# CA6 – Carbonic anhydrase 6, Homo sapiens

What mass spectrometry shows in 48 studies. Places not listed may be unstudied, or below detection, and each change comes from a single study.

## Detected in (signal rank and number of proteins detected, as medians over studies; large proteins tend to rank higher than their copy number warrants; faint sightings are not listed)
- saliva (microbial community with Homo sapiens) [no. 22 of 1200 (2 studies, 18 to 26)]
- saliva [no. 23 of 520 (17 studies, middle half 19 to 37)]
- breast milk [no. 33 of 460 (1 study)]
- salivary gland stones [no. 30 of 190 (2 studies, 27 to 32)]
- sputum [no. 110 of 960 (5 studies, 17 to 320)]
- dental plaque (microbial community with Homo sapiens) [no. 180 of 2500 (1 study)]
- buccal epithelial cells [no. 100 of 440 (1 study)]
- bronchoalveolar lavage fluid (Homo sapiens with Severe acute respiratory syndrome coronavirus 2) [no. 140 of 720 (1 study)]
- upper respiratory tract swabs (Homo sapiens with Severe acute respiratory syndrome coronavirus 2) [no. 250 of 1200 (1 study)]
- gingival crevicular fluid (Homo sapiens with microbial community) [no. 640 of 2500 (1 study)]
- seminal plasma [no. 360 of 780 (1 study)]
- alveoli [no. 500 of 1400 (1 study)]
- feces [no. 360 of 610 (1 study)]
- bronchoalveolar lavage fluid [no. 660 of 1800 (3 studies, 280 to 680)]
- sweat [no. 480 of 920 (2 studies, 470 to 480)]
- semen [no. 800 of 1800 (1 study)]
- epithelium overlying fibroblastic foci [no. 1200 of 2500 (1 study)]
- small airway [no. 1300 of 2600 (1 study)]
- colon organoids [no. 3700 of 7500 (1 study)]
- melanoma [no. 5000 of 7300 (1 study)]

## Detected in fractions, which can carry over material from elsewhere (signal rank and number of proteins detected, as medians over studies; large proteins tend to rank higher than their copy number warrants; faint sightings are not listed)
- salivary pellicle, 3-min pellicle [no. 2 of 350 (1 study)]
- saliva, extracellular vesicles [no. 43 of 660 (3 studies, 35 to 48)]
- salivary pellicle, pellicle [no. 88 of 450 (1 study)]

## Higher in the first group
- extracellular vesicles isolated from human amniotic fluid | term vs second trimester gestation | 30x (n=6)
- tissue-engineered human veins | reconditioning with whole blood vs decellularized | 7.1x (n=15)

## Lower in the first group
- high-abundance-protein-depleted serum from adult humans | COVID-19 patients vs healthy controls | 2.1x (n=7)
- FFPE salivary gland tissue from patients | salivary duct carcinoma vs non-tumoral tissue | 160x (n=3)

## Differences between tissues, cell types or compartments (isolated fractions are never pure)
- laser-capture microdissected formalin-fixed lung tissue from humans | fibroblastic foci vs IPF alveoli | 7.4x lower (n=12)
- Homo sapiens | PC3 vs 22RV1 cells, both vehicle controls in full medium | quantified only in 22RV1 control (n=2)